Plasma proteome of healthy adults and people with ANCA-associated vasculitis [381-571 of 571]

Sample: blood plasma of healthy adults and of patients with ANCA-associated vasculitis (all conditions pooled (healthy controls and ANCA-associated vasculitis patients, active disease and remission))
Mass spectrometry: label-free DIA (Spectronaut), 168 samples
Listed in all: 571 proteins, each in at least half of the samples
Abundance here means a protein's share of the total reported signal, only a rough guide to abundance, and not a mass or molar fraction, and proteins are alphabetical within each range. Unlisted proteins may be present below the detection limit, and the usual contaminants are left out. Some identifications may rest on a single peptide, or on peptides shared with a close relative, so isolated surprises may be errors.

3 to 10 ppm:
Alpha-actinin-1 (ACTN1); Adenosine deaminase 2 (ADA2); A disintegrin and metalloproteinase with thrombospondin motifs 13 (ADAMTS13); ADAMTS-like protein 4 (ADAMTSL4); Adhesion G protein-coupled receptor F5 (ADGRF5); Angiopoietin-related protein 3 (ANGPTL3); Aminopeptidase N (ANPEP); Beta-1,4-galactosyltransferase 1 (B4GALT1); Bleomycin hydrolase (BLMH); Flavin reductase (NADPH) (BLVRB); C-C motif chemokine 14 (CCL14); C-C motif chemokine 3 (CCL3/CCL23/CCL15); CD109 antigen (CD109); Cadherin-1 (CDH1); Cholesteryl ester transfer protein (CETP); Chitinase-3-like protein 1 (CHI3L1); Cartilage intermediate layer protein 1 (CILP); Chloride intracellular channel protein 1 (CLIC1); Contactin-1 (CNTN1); Collagen alpha-1(XV) chain (COL15A1); Collagen alpha-3(VI) chain (COL6A3); Collectin-10 (COLEC10); Cathepsin S (CTSS); Desmoplakin (DSP); Elongation factor 1-alpha 1 (EEF1A1/EEF1A1P5); Endoglin (ENG); Alpha-enolase (ENO1); Coagulation factor VIII (F8); Fumarylacetoacetase (FAH); Fibulin-5 (FBLN5).
Fibrillin-1 (FBN1); Fibroblast growth factor receptor 1 (FGFR1); Ganglioside GM2 activator (GM2A); N-acetylglucosamine-1-phosphotransferase subunit gamma (GNPTG); Platelet glycoprotein V (GP5); GDH/6PGL endoplasmic bifunctional protein (H6PD); Heat shock cognate 71 kDa protein (HSPA8); Insulin-like growth factor 1 (IGF1); Cation-independent mannose-6-phosphate receptor (IGF2R); Insulin-like growth factor-binding protein 6 (IGFBP6); Insulin-like growth factor-binding protein 7 (IGFBP7); Immunoglobulin heavy variable 2-70 (IGHV2-70); Immunoglobulin kappa variable 5-2 (IGKV5-2); Immunoglobulin lambda variable 3-12 (IGLV3-12); Interleukin-6 receptor subunit beta (IL6ST); Integrin alpha-IIb (ITGA2B); Integrin beta-1 (ITGB1); Intelectin-1 (ITLN1); Keratinocyte differentiation-associated protein (KRTDAP); Laminin subunit beta-1 (LAMB1); Neutrophil gelatinase-associated lipocalin (LCN2); Leukocyte immunoglobulin-like receptor subfamily A member 3 (LILRA3); Vesicular integral-membrane protein VIP36 (LMAN2); Lactotransferrin (LTF); Protein MENT (MENT); Myeloperoxidase (MPO); Moesin (MSN); Myosin-9 (MYH9); Myosin regulatory light chain 12B (MYL12B/MYL12A); Myocilin (MYOC).
Neural cell adhesion molecule 1 (NCAM1); Neuronal growth regulator 1 (NEGR1); Nidogen-1 (NID1); Out at first protein homolog (OAF); Mimecan (OGN); Oncoprotein-induced transcript 3 protein (OIT3); Proprotein convertase subtilisin/kexin type 9 (PCSK9); Protein disulfide-isomerase A3 (PDIA3); 6-phosphogluconate dehydrogenase, decarboxylating (PGD); Peptidase inhibitor 16 (PI16); Periostin (POSTN); Myeloblastin (PRTN3); Receptor-type tyrosine-protein phosphatase F (PTPRF); Receptor-type tyrosine-protein phosphatase eta (PTPRJ); Ras-related C3 botulinum toxin substrate 2 (RAC2); Ras-related protein Rap-1b (RAP1B); Ribonuclease pancreatic (RNASE1); Ribonuclease 4 (RNASE4); Roundabout homolog 4 (ROBO4); Secretoglobin family 3A member 1 (SCGB3A1); Methanethiol oxidase (SELENBP1); Serpin A11 (SERPINA11); Leukocyte elastase inhibitor (SERPINB1); Band 3 anion transport protein (SLC4A1); Antileukoproteinase (SLPI); Sushi, nidogen and EGF-like domain-containing protein 1 (SNED1); SPARC (SPARC); SPARC-like protein 1 (SPARCL1); Thrombospondin-4 (THBS4); Talin-1 (TLN1).
Tenascin (TNC); Triosephosphate isomerase (TPI1); Tropomyosin alpha-4 chain (TPM4); Tsukushi (TSKU); Tubulin alpha-1A chain (TUBA1A); Vinculin (VCL); Pantetheinase (VNN1); WD repeat-containing protein 1 (WDR1); Zyxin (ZYX).

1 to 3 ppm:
Actin-related protein 3 (ACTR3); ADAM DEC1 (ADAMDEC1); Adhesion G-protein coupled receptor G6 (ADGRG6); CD166 antigen (ALCAM); Fructose-bisphosphate aldolase B (ALDOB); Anthrax toxin receptor 2 (ANTXR2); Apolipoprotein A-V (APOA5); BPI fold-containing family B member 1 (BPIFB1); C-C motif chemokine 18 (CCL18); Endosialin (CD248); CD59 glycoprotein (CD59); Cadherin-2 (CDH2); Cadherin-6 (CDH6); Cadherin-related family member 5 (CDHR5); Cell adhesion molecule CEACAM1 (CEACAM1); Chromogranin-A (CHGA); Chitotriosidase-1 (CHIT1); Coronin-1A (CORO1A); Macrophage colony-stimulating factor 1 (CSF1); Cathepsin G (CTSG); Dystroglycan 1 (DAG1); D-dopachrome decarboxylase (DDT); Dermokine (DMKN); Dipeptidase 2 (DPEP2); Dipeptidyl peptidase 4 (DPP4); Epidermal growth factor receptor (EGFR); Glutamyl aminopeptidase (ENPEP); Endoplasmic reticulum aminopeptidase 1 (ERAP1).
Exostosin-2 (EXT2); Fibroblast growth factor-binding protein 2 (FGFBP2); Rab GDP dissociation inhibitor alpha (GDI1); Golgi-associated plant pathogenesis-related protein 1 (GLIPR2); Golgi membrane protein 1 (GOLM1); Platelet glycoprotein IX (GP9); Glutathione synthetase (GSS); Glutathione S-transferase P (GSTP1); Guanylin (GUCA2A); Histone H4 (H4C1); Beta-hexosaminidase subunit beta (HEXB); Isocitrate dehydrogenase [NADP] cytoplasmic (IDH1); Immunoglobulin heavy variable 1-24 (IGHV1-24); Immunoglobulin heavy variable 1/OR15-9 (non-functional) (IGHV1OR15-9); Immunoglobulin heavy variable 2-5 (IGHV2-5); Immunoglobulin heavy variable 3-20 (IGHV3-20); Immunoglobulin lambda variable 10-54 (IGLV10-54); Immunoglobulin lambda variable 4-60 (IGLV4-60); Scaffold protein ILK (ILK); Inhibin beta C chain (INHBC); Junction plakoglobin (JUP); Mast/stem cell growth factor receptor Kit (KIT); Laminin subunit alpha-2 (LAMA2); Lysosome-associated membrane glycoprotein 1 (LAMP1); Galectin-1 (LGALS1); Protein-lysine 6-oxidase (LOX); Leukotriene A-4 hydrolase (LTA4H); Alpha-mannosidase 2 (MAN2A1).
Myristoylated alanine-rich C-kinase substrate (MARCKS); Multiple epidermal growth factor-like domains protein 8 (MEGF8); 72 kDa type IV collagenase (MMP2); Multimerin-1 (MMRN1); Macrophage mannose receptor 1 (MRC1); Neurogenic locus notch homolog protein 2 (NOTCH2); Neurogenic locus notch homolog protein 3 (NOTCH3); NPC intracellular cholesterol transporter 2 (NPC2); Protein disulfide-isomerase (P4HB); Phosphoglycerate kinase 1 (PGK1); Pleckstrin (PLEK); Plexin domain-containing protein 2 (PLXDC2); Plexin-D1 (PLXND1); Podocalyxin (PODXL); Proteasome subunit alpha type-5 (PSMA5); Proteasome subunit beta type-2 (PSMB2); Receptor-type tyrosine-protein phosphatase S (PTPRS); Ras-related C3 botulinum toxin substrate 1 (RAC1); P-selectin (SELP); Semaphorin-4B (SEMA4B); Superoxide dismutase [Cu-Zn] (SOD1); Soluble scavenger receptor cysteine-rich domain-containing protein SSC5D (SSC5D); Tissue factor pathway inhibitor (TFPI); Tropomyosin alpha-3 chain (TPM3); Tubulin alpha-4A chain (TUBA4A); Thioredoxin (TXN).

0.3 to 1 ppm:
Angiopoietin-related protein 6 (ANGPTL6); Brain acid soluble protein 1 (BASP1); Exostosin-like 2 (EXTL2); Tissue alpha-L-fucosidase (FUCA1); Immunoglobulin lambda variable 5-52 (IGLV5-52); Inhibin beta E chain (INHBE); Neural cell adhesion molecule 2 (NCAM2); Oncostatin-M-specific receptor subunit beta (OSMR); Osteopontin (SPP1); Type 2 lactosamine alpha-2,3-sialyltransferase (ST3GAL6).